Peroxiredoxin-2E, chloroplastic (PRXIIE) in Arabidopsis thaliana

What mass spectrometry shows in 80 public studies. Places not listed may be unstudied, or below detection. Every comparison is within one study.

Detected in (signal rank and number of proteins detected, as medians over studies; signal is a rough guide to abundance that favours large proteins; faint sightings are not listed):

• shoot | no. 85 of 4100 (6 studies, 25 to 250)
• dry seed | no. 71 of 2800 (1 study)
• seedling | no. 97 of 3800 (21 studies, middle half 67 to 180)
• seed | no. 74 of 1400 (3 studies, 59 to 110)
• leaf | no. 120 of 2100 (17 studies, middle half 97 to 150)
• whole plant | no. 190 of 4600 (5 studies, 170 to 260)
• rosette | no. 150 of 2500 (5 studies, 100 to 350)
• seedling (Arabidopsis thaliana with Actinacidiphila cocklensis) | no. 160 of 2400 (1 study)
• seedling (Arabidopsis thaliana with Actinacidiphila bryophytorum) | no. 160 of 2400 (1 study)
• leaf epidermis | no. 230 of 3700 (1 study)
• cultured cells | no. 260 of 3500 (3 studies, 200 to 630)
• leaf epidermis (Arabidopsis thaliana with Fusarium graminearum) | no. 300 of 3600 (1 study)
• root | no. 360 of 4800 (7 studies, 120 to 640)
• cell suspension culture | no. 500 of 4800 (1 study)
• leaf trichomes | no. 490 of 940 (1 study)
• embryo | no. 780 of 1900 (1 study)
• mature pollen | no. 1300 of 3700 (1 study)

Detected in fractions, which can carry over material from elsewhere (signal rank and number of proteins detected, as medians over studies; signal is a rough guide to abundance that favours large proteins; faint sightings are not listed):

• seed, monosomes | no. 110 of 6300 (1 study)
• seedling, heat-stable proteome | no. 43 of 650 (1 study)
• seed, polysomes | no. 130 of 5300 (1 study)
• leaf, soluble fraction | no. 96 of 2000 (2 studies, 55 to 140)
• germinating seed, heat-stable proteome | no. 51 of 490 (1 study)
• seedling, culture medium | no. 39 of 140 (1 study)
• seed, heat-stable proteome | no. 60 of 250 (1 study)
• leaf, chloroplasts | no. 170 of 1400 (1 study)
• hypocotyl, cytosol | no. 260 of 2900 (1 study)
• cell suspension culture, soluble fraction | no. 370 of 6000 (1 study)
• leaf apoplast, apoplastic fluid | no. 180 of 1400 (2 studies, 100 to 270)
• leaf, apoplastic fluid | no. 260 of 1300 (1 study)
• rosette, apoplast | no. 220 of 820 (1 study)
• cotyledon, soluble fraction | no. 360 of 1800 (1 study)
• leaf, membranes | no. 400 of 2000 (2 studies, 340 to 450)
• leaf apoplast, apoplastic fluid (Arabidopsis thaliana with Albugo laibachii) | no. 400 of 2000 (1 study)
• leaf, ammonium sulfate fraction | no. 380 of 1300 (1 study)
• chloroplasts | no. 550 of 2000 (2 studies, 74 to 1000)
• shoot, thylakoids | no. 670 of 2600 (1 study)

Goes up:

• 72 h vs 48 h after imbibition [seeds of Arabidopsis thaliana Col-0]: 2x (n=3)
• Cvi-0 vs Col-0, imbibed seeds, monosomal fraction [seeds of Arabidopsis thaliana accession Cvi-0 vs seeds of Arabidopsis thaliana accession Col-0]: 2.9x (n=3)
• Cvi-0 vs Col-0, imbibed seeds, polysomal fraction [seeds of Arabidopsis thaliana accession Cvi-0 vs seeds of Arabidopsis thaliana accession Col-0]: 2.3x (n=3)
• chs5 mutant vs Col-0 wild type, both mock-inoculated [axenic Arabidopsis thaliana seedlings grown in vitro for 24 days]: 1.6x (n=3)
• light-grown vs dark-grown [Arabidopsis thaliana cell suspension cultures]: 1.8x (n=4)
• carbon starvation vs control with carbon [Arabidopsis thaliana Col-0 plants]: 1.5x (n=4)

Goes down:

• 26 h vs 6 h after imbibition [seeds of Arabidopsis thaliana Col-0]: 1.7x (n=3)
• imbibed (48 h) vs freshly harvested seeds, polysomal fraction [seeds of Arabidopsis thaliana accession Col-0]: 3.5x (n=3)
• lincomycin vs untreated, in Col-0 [6-day-old Arabidopsis thaliana Col-0 seedlings]: 1.8x (n=3)

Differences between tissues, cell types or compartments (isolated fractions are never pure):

• purified trichomes vs trichome-depleted leaf [Arabidopsis thaliana]: 30x lower (n=4)